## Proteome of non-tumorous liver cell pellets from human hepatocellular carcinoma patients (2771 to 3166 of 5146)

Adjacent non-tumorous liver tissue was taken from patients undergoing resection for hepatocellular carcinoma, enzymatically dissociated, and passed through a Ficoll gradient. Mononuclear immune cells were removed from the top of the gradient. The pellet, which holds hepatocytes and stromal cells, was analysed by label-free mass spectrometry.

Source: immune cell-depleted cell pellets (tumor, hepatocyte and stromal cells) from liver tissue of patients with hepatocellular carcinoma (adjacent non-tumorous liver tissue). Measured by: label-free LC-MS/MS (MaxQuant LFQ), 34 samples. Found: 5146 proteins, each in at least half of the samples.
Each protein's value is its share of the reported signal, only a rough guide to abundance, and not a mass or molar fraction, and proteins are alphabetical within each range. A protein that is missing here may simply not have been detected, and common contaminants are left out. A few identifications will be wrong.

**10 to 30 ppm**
ABCB4 (Phosphatidylcholine translocator ABCB4); ABCF3 (ATP-binding cassette sub-family F member 3); ABHD12 (Lysophosphatidylserine lipase ABHD12); ABI1 (Abl interactor 1); ACBD3 (Golgi resident protein GCP60); ACMSD (2-amino-3-carboxymuconate-6-semialdehyde decarboxylase); ADA (Adenosine deaminase); ADA2 (Adenosine deaminase 2); ADAM10 (Disintegrin and metalloproteinase domain-containing protein 10); ADD3 (Gamma-adducin); ADPRS (ADP-ribosylhydrolase ARH3); AGRN (Agrin); AKAP9 (A-kinase anchor protein 9).
ALG11 (GDP-Man:Man(3)GlcNAc(2)-PP-Dol alpha-1,2-mannosyltransferase); ALG6 (Dolichyl pyrophosphate Man9GlcNAc2 alpha-1,3-glucosyltransferase); ANP32E (Acidic leucine-rich nuclear phosphoprotein 32 family member E); AP1S1 (AP-1 complex subunit sigma-1A); AP3S1 (AP-3 complex subunit sigma-1); APIP (Methylthioribulose-1-phosphate dehydratase); APOM (Apolipoprotein M); APOO (MICOS complex subunit MIC26); ARIH1 (E3 ubiquitin-protein ligase ARIH1); ARMC1 (Armadillo repeat-containing protein 1); ARPC1A (Actin-related protein 2/3 complex subunit 1A); ARRB1 (Beta-arrestin-1); ATOX1 (Copper transport protein ATOX1).
ATP6V1D (V-type proton ATPase subunit D); BAIAP2 (BAR/IMD domain-containing adapter protein 2); BAX (Apoptosis regulator BAX); BCAS2 (Pre-mRNA-splicing factor SPF27); BOLA2 (BolA-like protein 2); BST2 (Bone marrow stromal antigen 2); BTF3 (Transcription factor BTF3); BTN3A3 (Butyrophilin subfamily 3 member A3); BUD31 (Protein BUD31 homolog); C19orf12 (Protein C19orf12); CAMK1 (Calcium/calmodulin-dependent protein kinase type 1); CAMK1D (Calcium/calmodulin-dependent protein kinase type 1D); CARM1 (Histone-arginine methyltransferase CARM1).
CAST (Calpastatin); CAVIN3 (Caveolae-associated protein 3); CBX5 (Chromobox protein homolog 5); CCDC22 (Coiled-coil domain-containing protein 22); CD63 (CD63 antigen); CDC23 (Cell division cycle protein 23 homolog); CDC37 (Hsp90 co-chaperone Cdc37); CDH2 (Cadherin-2); CDIPT (CDP-diacylglycerol--inositol 3-phosphatidyltransferase); CDK11A/CDK11B (Cyclin-dependent kinase 11A); CEPT1 (Choline/ethanolaminephosphotransferase 1); CFHR3 (Complement factor H-related protein 3); CHD2 (Chromodomain-helicase-DNA-binding protein 2).
CHMP4B (Charged multivesicular body protein 4b); CHMP6 (Charged multivesicular body protein 6); CIRBP (Cold-inducible RNA-binding protein); CKB (Creatine kinase B-type); CLC (Galectin-10); CLTA (Clathrin light chain A); COG5 (Conserved oligomeric Golgi complex subunit 5); COL12A1 (Collagen alpha-1(XII) chain); COMMD10 (COMM domain-containing protein 10); COMMD4 (COMM domain-containing protein 4); COMTD1 (Catechol O-methyltransferase domain-containing protein 1); COPG2 (Coatomer subunit gamma-2); COQ7 (NADPH-dependent 3-demethoxyubiquinone 3-hydroxylase, mitochondrial).
COX20 (Cytochrome c oxidase assembly protein COX20, mitochondrial); CPD (Carboxypeptidase D); CPSF1 (Cleavage and polyadenylation specificity factor subunit 1); CPSF6 (Cleavage and polyadenylation specificity factor subunit 6); CREG1 (Protein CREG1); CRNKL1 (Crooked neck-like protein 1); CTSL (Procathepsin L); CUL4B (Cullin-4B); DDO (D-aspartate oxidase); DDX21 (Nucleolar RNA helicase 2); DDX42 (ATP-dependent RNA helicase DDX42); DHX16 (Pre-mRNA-splicing factor ATP-dependent RNA helicase DHX16); DIP2B (Disco-interacting protein 2 homolog B).
DNASE2 (Deoxyribonuclease-2-alpha); DOCK7 (Dedicator of cytokinesis protein 7); DOK3 (Docking protein 3); DPM3 (Dolichol-phosphate mannosyltransferase subunit 3); DUT (Deoxyuridine 5'-triphosphate nucleotidohydrolase, mitochondrial); DYNC1LI2 (Cytoplasmic dynein 1 light intermediate chain 2); EIF4B (Eukaryotic translation initiation factor 4B); ENDOG (Endonuclease G, mitochondrial); ENOPH1 (Enolase-phosphatase E1); EPN1 (Epsin-1); EPS15L1 (Epidermal growth factor receptor substrate 15-like 1); ERGIC3 (Endoplasmic reticulum-Golgi intermediate compartment protein 3); ERI3 (ERI1 exoribonuclease 3).
ETNPPL (Ethanolamine-phosphate phospho-lyase); EXOC1 (Exocyst complex component 1); EXOC3 (Exocyst complex component 3); F5 (Coagulation factor V); FAM114A2 (Protein FAM114A2); FAM3C (Protein FAM3C); FAM98A (Protein FAM98A); FARS2 (Phenylalanine--tRNA ligase, mitochondrial); FBLN2 (Fibulin-2); FCGR2B (Low affinity immunoglobulin gamma Fc region receptor II-b); FCN3 (Ficolin-3); FGD4 (FYVE, RhoGEF and PH domain-containing protein 4); FHIT (Bis(5'-adenosyl)-triphosphatase).
FHOD1 (FH1/FH2 domain-containing protein 1); FMR1 (Fragile X messenger ribonucleoprotein 1); FOXRED1 (FAD-dependent oxidoreductase domain-containing protein 1); G6PC1 (Glucose-6-phosphatase catalytic subunit 1); GALNS (N-acetylgalactosamine-6-sulfatase); GEMIN5 (Gem-associated protein 5); GFM2 (Ribosome-releasing factor 2, mitochondrial); GHDC (GH3 domain-containing protein); GIMAP5 (GTPase IMAP family member 5); GIT2 (ARF GTPase-activating protein GIT2); GLIPR2 (Golgi-associated plant pathogenesis-related protein 1); GLS (Glutaminase kidney isoform, mitochondrial); GM2A (Ganglioside GM2 activator).
GOLGA2 (Golgin subfamily A member 2); GOLIM4 (Golgi integral membrane protein 4); GPAA1 (GPI-anchor transamidase component GPAA1); GPC6 (Glypican-6); GPX3 (Glutathione peroxidase 3); GSK3B (Glycogen synthase kinase-3 beta); GSTM4 (Glutathione S-transferase Mu 4); GUK1 (Guanylate kinase); GYG2 (Glycogenin-2); H2AX (Histone H2AX); HCLS1 (Hematopoietic lineage cell-specific protein); HIP1 (Huntingtin-interacting protein 1); HIP1R (Huntingtin-interacting protein 1-related protein).
HLA-G (HLA class I histocompatibility antigen, alpha chain G); HNRNPDL (Heterogeneous nuclear ribonucleoprotein D-like); HNRNPLL (Heterogeneous nuclear ribonucleoprotein L-like); HOOK1 (Protein Hook homolog 1); HSPA2 (Heat shock-related 70 kDa protein 2); HSPA4L (Heat shock 70 kDa protein 4L); HSPBP1 (Hsp70-binding protein 1); IFI35 (Interferon-induced 35 kDa protein); IFIT2 (Interferon-induced protein with tetratricopeptide repeats 2); IFITM3 (Interferon-induced transmembrane protein 3); IFT27 (Intraflagellar transport protein 27 homolog); IGHV3-15 (Immunoglobulin heavy variable 3-15); IGHV3-30-5/IGHV3-30/IGHV3-23 (Immunoglobulin heavy variable 3-30-5).
IGHV3OR16-9 (Immunoglobulin heavy variable 3/OR16-9 (non-functional)); IGLV3-21 (Immunoglobulin lambda variable 3-21); IQSEC1 (IQ motif and SEC7 domain-containing protein 1); IRGQ (Immunity-related GTPase family Q protein); ITCH (E3 ubiquitin-protein ligase Itchy homolog); JCHAIN (Immunoglobulin J chain); KCTD21 (BTB/POZ domain-containing protein KCTD21); KHDRBS1 (KH domain-containing, RNA-binding, signal transduction-associated protein 1); KIAA2013 (Uncharacterized protein KIAA2013); KPNA6 (Importin subunit alpha-7); LAMTOR3 (Ragulator complex protein LAMTOR3); LCLAT1 (Lysocardiolipin acyltransferase 1); LIMS2 (LIM and senescent cell antigen-like-containing domain protein 2).
LIN7A (Protein lin-7 homolog A); LMAN2L (VIP36-like protein); LPA (Apolipoprotein(a)); LSM3 (U6 snRNA-associated Sm-like protein LSm3); LSM6 (U6 snRNA-associated Sm-like protein LSm6); LYRM1 (LYR motif-containing protein 1); LYRM4 (LYR motif-containing protein 4); LZIC (Protein LZIC); MAP2K3 (Dual specificity mitogen-activated protein kinase kinase 3); MARS2 (Methionine--tRNA ligase, mitochondrial); MAVS (Mitochondrial antiviral-signaling protein); MDP1 (Magnesium-dependent phosphatase 1); MRPL13 (Large ribosomal subunit protein uL13m).
MRPL14 (Large ribosomal subunit protein uL14m); MRPL18 (Large ribosomal subunit protein uL18m); MRPL21 (Large ribosomal subunit protein bL21m); MRPL4 (Large ribosomal subunit protein uL4m); MRPL43 (Large ribosomal subunit protein mL43); MRPL49 (Large ribosomal subunit protein mL49); MRPS16 (Small ribosomal subunit protein bS16m); MRPS23 (Small ribosomal subunit protein mS23); MRPS7 (Small ribosomal subunit protein uS7m); MRPS9 (Small ribosomal subunit protein uS9m); MST1 (Hepatocyte growth factor-like protein); MT-ATP8 (ATP synthase F(0) complex subunit 8); MTA2 (Metastasis-associated protein MTA2).
MYO1G (Unconventional myosin-Ig); MYO7A (Unconventional myosin-VIIa); NAA10 (N-alpha-acetyltransferase 10); NAGLU (Alpha-N-acetylglucosaminidase); NCSTN (Nicastrin); NDUFAF7 (Protein arginine methyltransferase NDUFAF7, mitochondrial); NEDD4 (E3 ubiquitin-protein ligase NEDD4); NENF (Neudesin); NFIC (Nuclear factor 1 C-type); NFU1 (NFU1 iron-sulfur cluster scaffold homolog, mitochondrial); NOC2L (Nucleolar complex protein 2 homolog); NOP2 (28S rRNA (cytosine(4447)-C(5))-methyltransferase); NPTN (Neuroplastin).
NT5C3A (Cytosolic 5'-nucleotidase 3A); NTPCR (Cancer-related nucleoside-triphosphatase); NUDT12 (NAD-capped RNA hydrolase NUDT12); NUDT4 (Diphosphoinositol polyphosphate phosphohydrolase 2); NUP54 (Nucleoporin p54); NUP62 (Nuclear pore glycoprotein p62); OGA (Protein O-GlcNAcase); OMA1 (Metalloendopeptidase OMA1, mitochondrial); OPTN (Optineurin); OS9 (Protein OS-9); OSGEP (tRNA N6-adenosine threonylcarbamoyltransferase); PALM3 (Paralemmin-3); PDF (Peptide deformylase, mitochondrial).
PDLIM2 (PDZ and LIM domain protein 2); PDXP (Chronophin); PELO (Protein pelota homolog); PEX1 (Peroxisomal ATPase PEX1); PEX16 (Peroxisomal membrane protein PEX16); PGM5 (Phosphoglucomutase-like protein 5); PHF5A (PHD finger-like domain-containing protein 5A); PI4KA (Phosphatidylinositol 4-kinase alpha); PIGT (GPI-anchor transamidase component PIGT); PIK3R4 (Phosphoinositide 3-kinase regulatory subunit 4); PLA2G2A (Phospholipase A2, membrane associated); PLS1 (Plastin-1); PNN (Pinin).
POLR2A (DNA-directed RNA polymerase II subunit RPB1); PPBP (Platelet basic protein); PPIH (Peptidyl-prolyl cis-trans isomerase H); PPP1R8 (Nuclear inhibitor of protein phosphatase 1); PPP2R1B (Serine/threonine-protein phosphatase 2A 65 kDa regulatory subunit A beta isoform); PPWD1 (Peptidylprolyl isomerase domain and WD repeat-containing protein 1); PROC (Vitamin K-dependent protein C); PTDSS1 (Phosphatidylserine synthase 1); PTK2 (Focal adhesion kinase 1); PUS1 (Pseudouridylate synthase 1 homolog); QPCTL (Glutaminyl-peptide cyclotransferase-like protein); RAB13 (Ras-related protein Rab-13); RAB17 (Ras-related protein Rab-17).
RAB3GAP1 (Rab3 GTPase-activating protein catalytic subunit); RAB8B (Ras-related protein Rab-8B); RAD21 (Double-strand-break repair protein rad21 homolog); RANBP3 (Ran-binding protein 3); RAPH1 (Ras-associated and pleckstrin homology domains-containing protein 1); RBBP4 (Histone-binding protein RBBP4); RETREG3 (Reticulophagy regulator 3); RFTN1 (Raftlin); RHEB (GTP-binding protein Rheb); RHOB (Rho-related GTP-binding protein RhoB); RHOC (Rho-related GTP-binding protein RhoC); RNF14 (E3 ubiquitin-protein ligase RNF14); RP2 (Protein XRP2).
RPE (Ribulose-phosphate 3-epimerase); RPF2 (Ribosome production factor 2 homolog); RPIA (Ribose-5-phosphate isomerase); RPL29 (Large ribosomal subunit protein eL29); RRAS2 (Ras-related protein R-Ras2); SDCBP (Syntenin-1); SERPINA5 (Plasma serine protease inhibitor); SF3B2 (Splicing factor 3B subunit 2); SF3B5 (Splicing factor 3B subunit 5); SGTA (Small glutamine-rich tetratricopeptide repeat-containing protein alpha); SH3BGRL2 (SH3 domain-binding glutamic acid-rich-like protein 2); SH3GLB1 (Endophilin-B1); SHC1 (SHC-transforming protein 1).
SIRT2 (NAD-dependent protein deacetylase sirtuin-2); SLC16A1 (Monocarboxylate transporter 1); SLC30A7 (Zinc transporter 7); SLC67A1 (Solute carrier family 67 member A1); SLCO1B3 (Solute carrier organic anion transporter family member 1B3); SLCO2B1 (Solute carrier organic anion transporter family member 2B1); SLK (STE20-like serine/threonine-protein kinase); SMC4 (Structural maintenance of chromosomes protein 4); SNTB2 (Beta-2-syntrophin); SNX8 (Sorting nexin-8); SPG7 (Mitochondrial inner membrane m-AAA protease component paraplegin); SPTLC2 (Serine palmitoyltransferase 2); SRD5A2 (3-oxo-5-alpha-steroid 4-dehydrogenase 2).
SRSF10 (Serine/arginine-rich splicing factor 10); STAM2 (Signal transducing adapter molecule 2); STK10 (Serine/threonine-protein kinase 10); STRN3 (Striatin-3); STX5 (Syntaxin-5); SUGCT (Succinyl-CoA:glutarate CoA-transferase); SUMO1 (Small ubiquitin-related modifier 1); SUN1 (SUN domain-containing protein 1); SUPT6H (Transcription elongation factor SPT6); SYK (Tyrosine-protein kinase SYK); SYMPK (Symplekin); TANGO2 (Transport and Golgi organization protein 2 homolog); TAOK3 (Serine/threonine-protein kinase TAO3).
TAP1 (Antigen peptide transporter 1); TBC1D23 (TBC1 domain family member 23); TBCE (Tubulin-specific chaperone E); TCEA3 (Transcription elongation factor A protein 3); TCIRG1 (V-type proton ATPase 116 kDa subunit a 3); TFB2M (Dimethyladenosine transferase 2, mitochondrial); TIAL1 (Nucleolysin TIAR); TIPRL (TIP41-like protein); TMEM63B (Mechanosensitive cation channel TMEM63B); TNC (Tenascin); TNS2 (Tensin-2); TOMM22 (Mitochondrial import receptor subunit TOM22 homolog); TOR1A (Torsin-1A).
TOR1AIP2 (Torsin-1A-interacting protein 2); TRAPPC8 (Trafficking protein particle complex subunit 8); TRIM22 (E3 ubiquitin-protein ligase TRIM22); TRNT1 (CCA tRNA nucleotidyltransferase 1, mitochondrial); TTPAL (Alpha-tocopherol transfer protein-like); TUBA1C (Tubulin alpha-1C chain); TXLNA (Alpha-taxilin); UBA5 (Ubiquitin-like modifier-activating enzyme 5); UBE3C (Ubiquitin-protein ligase E3C); UBL5 (Ubiquitin-like protein 5); UBQLN1 (Ubiquilin-1); UBR2 (E3 ubiquitin-protein ligase UBR2); UBR3 (E3 ubiquitin-protein ligase UBR3).
UBXN6 (UBX domain-containing protein 6); USP10 (Ubiquitin carboxyl-terminal hydrolase 10); USP39 (Ubiquitin carboxyl-terminal hydrolase 39); VAMP7 (Vesicle-associated membrane protein 7); VAPB (Vesicle-associated membrane protein-associated protein B/C); VNN1 (Pantetheinase); VPS28 (Vacuolar protein sorting-associated protein 28 homolog); VPS53 (Vacuolar protein sorting-associated protein 53 homolog); WDR3 (WD repeat-containing protein 3); WDR5 (WD repeat-containing protein 5); WDR6 (tRNA (34-2'-O)-methyltransferase regulator WDR6); WDR77 (Methylosome protein WDR77); YIPF5 (Protein YIPF5).
YTHDF3 (YTH domain-containing family protein 3); YY1/YY2 (Transcriptional repressor protein YY1); ZBTB20 (Zinc finger and BTB domain-containing protein 20); ZYX (Zyxin).

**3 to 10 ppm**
ABHD2 (Monoacylglycerol lipase ABHD2); ACTR10 (Actin-related protein 10); AGA (N(4)-(beta-N-acetylglucosaminyl)-L-asparaginase); ARHGAP17 (Rho GTPase-activating protein 17); AUP1 (Lipid droplet-regulating VLDL assembly factor AUP1); BCAM (Basal cell adhesion molecule); C2 (Complement C2); C2orf72 (Uncharacterized protein C2orf72); CERS4 (Ceramide synthase 4); CERT1 (Ceramide transfer protein); CHMP1B (Charged multivesicular body protein 1b); CHORDC1 (Cysteine and histidine-rich domain-containing protein 1); COMMD8 (COMM domain-containing protein 8); CTSF (Cathepsin F); DCTD (Deoxycytidylate deaminase); DYNLRB1 (Dynein light chain roadblock-type 1); EVL (Ena/VASP-like protein); GGA2 (ADP-ribosylation factor-binding protein GGA2); GLUD2 (Glutamate dehydrogenase 2, mitochondrial); GPT2 (Alanine aminotransferase 2); GRK2 (Beta-adrenergic receptor kinase 1).
GZMA (Granzyme A); H0YC42 (Tumor protein D52); IMP3 (U3 small nucleolar ribonucleoprotein protein IMP3); JAGN1 (Protein jagunal homolog 1); KPNA3 (Importin subunit alpha-4); MCU (Calcium uniporter protein, mitochondrial); MOB1A/MOB1B (MOB kinase activator 1A); MRPL17 (Large ribosomal subunit protein bL17m); MRPL47 (Large ribosomal subunit protein uL29m); MRPS30 (Large ribosomal subunit protein mL65); MYORG (Myogenesis-regulating glycosidase); NDUFV3 (NADH dehydrogenase [ubiquinone] flavoprotein 3, mitochondrial); NGLY1 (Peptide-N(4)-(N-acetyl-beta-glucosaminyl)asparagine amidase); NIP7 (60S ribosome subunit biogenesis protein NIP7 homolog); OSBPL11 (Oxysterol-binding protein-related protein 11); PARN (Poly(A)-specific ribonuclease PARN); PFKM (ATP-dependent 6-phosphofructokinase, muscle type); PLSCR4 (Phospholipid scramblase 4); PNPLA8 (Calcium-independent phospholipase A2-gamma); PPIL1 (Peptidyl-prolyl cis-trans isomerase-like 1); PPIL3 (Peptidyl-prolyl cis-trans isomerase-like 3).
PPP6R3 (Serine/threonine-protein phosphatase 6 regulatory subunit 3); PRPF4 (U4/U6 small nuclear ribonucleoprotein Prp4); PSPC1 (Paraspeckle component 1); RAB4A (Ras-related protein Rab-4A); RAB5B (Ras-related protein Rab-5B); RALB (Ras-related protein Ral-B); RHAG (Ammonium transporter Rh type A); SAP18 (Histone deacetylase complex subunit SAP18); SLC25A46 (Mitochondrial outer membrane protein SLC25A46); SMAD1 (Mothers against decapentaplegic homolog 1); SRPK1 (SRSF protein kinase 1); STK24 (Serine/threonine-protein kinase 24); STRBP (Spermatid perinuclear RNA-binding protein); STUB1 (E3 ubiquitin-protein ligase CHIP); STX7 (Syntaxin-7); SURF1 (Surfeit locus protein 1); TES (Testin); TMEM192 (Transmembrane protein 192); TRA2A (Transformer-2 protein homolog alpha); TRUB2 (Pseudouridylate synthase TRUB2, mitochondrial); UBE2O ((E3-independent) E2 ubiquitin-conjugating enzyme).
VCPIP1 (Deubiquitinating protein VCPIP1); VPS11 (Vacuolar protein sorting-associated protein 11 homolog); VPS16 (Vacuolar protein sorting-associated protein 16 homolog); YKT6 (Synaptobrevin homolog YKT6).